SM 39:0;O2

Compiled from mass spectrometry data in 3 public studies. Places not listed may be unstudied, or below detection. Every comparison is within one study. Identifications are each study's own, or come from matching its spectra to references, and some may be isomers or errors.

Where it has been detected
• skeletal muscle (Danio rerio)	1 study
• bone marrow-derived macrophages (Mus musculus)	1 study
• blood serum (Rattus norvegicus)	1 study

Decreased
• LPS plus IFNγ vs untreated [bone marrow-derived macrophages from mice]: 1.6x (n=4)